== Cplx2 (Complexin-2) in Rattus norvegicus [P84087] ==

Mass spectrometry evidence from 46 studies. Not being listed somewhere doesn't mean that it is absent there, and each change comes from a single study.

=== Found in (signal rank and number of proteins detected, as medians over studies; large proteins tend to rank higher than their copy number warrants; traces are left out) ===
- medial prefrontal cortex; #290 of 4500 (1 study)
- neocortex; #270 of 3300 (1 study)
- cerebral cortex; #300 of 3900 (1 study)
- hippocampus; #310 of 4000 (11 studies, middle half 140 to 430)
- brain; #300 of 3200 (9 studies, middle half 200 to 480)
- nucleus accumbens; #420 of 5900 (2 studies, 310 to 520)
- frontal cortex; #540 of 5800 (2 studies, 290 to 780)
- spinal cord; #690 of 5500 (4 studies, 200 to 1300)
- visual cortex; #470 of 1900 (1 study)
- trigeminal ganglion; #810 of 4800 (1 study)
- spinal dorsal horn; #500 of 1700 (1 study)
- medial amygdala; #930 of 4500 (1 study)
- INS-1E cells; #1500 of 6300 (2 studies, 860 to 2100)
- neurointermediate lobe of pituitary; #1700 of 7400 (2 studies, 1600 to 1800)
- INS-1 cells; #1400 of 5000 (1 study)
- cerebellum molecular layer; #1500 of 5100 (1 study)
- cortical neurons; #1400 of 4700 (1 study)
- lateral septum; #1400 of 3800 (1 study)
- cerebellar white matter; #1800 of 4900 (1 study)
- PC12 cells; #1700 of 3700 (2 studies, 1100 to 2400)
- cultured neuronal cells; #3800 of 6300 (1 study)
- heart; #4200 of 6700 (1 study)

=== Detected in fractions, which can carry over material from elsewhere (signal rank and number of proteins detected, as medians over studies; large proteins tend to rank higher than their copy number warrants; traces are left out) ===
- frontal cortex, synaptosomes; #340 of 6700 (1 study)
- striatum, membranes; #320 of 2400 (1 study)
- INS-1E cells, cytoplasm; #1200 of 6800 (1 study)

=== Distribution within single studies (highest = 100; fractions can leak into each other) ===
- brain 100, lung 1, spleen 1
- fractions of INS-1E cells: cytoplasm 100, whole 37, membranes 16, nucleus 15

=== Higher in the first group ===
- spontaneously hypertensive vs Wistar Kyoto rats, both 30 weeks old — frontal cortex of 30-week-old rats — 1.7-fold (n=4)

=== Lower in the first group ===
- MCAO with 7 days reperfusion vs sham — right cerebral cortex of adult rats — 2.4-fold (n=4)
- MCAO with 14 days reperfusion vs sham — right cerebral cortex of adult rats — 2.5-fold (n=4)

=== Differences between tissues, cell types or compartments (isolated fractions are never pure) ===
- synaptic vesicle fraction vs synaptosome fraction — Rattus norvegicus brain — 8.5-fold lower (n=3)
- brain vs liver — Rattus norvegicus — quantified only in brain (n=3)
- cytoplasm vs total lysate — Rattus norvegicus INS-1E cells — 1.7-fold higher (n=3)
- membrane fraction vs total lysate — Rattus norvegicus INS-1E cells — 2.9-fold lower (n=3)
- nucleus vs total lysate — Rattus norvegicus INS-1E cells — 2.6-fold lower (n=3)
- liver vs brain — Rattus norvegicus — 77-fold lower (n=8, technical repeats)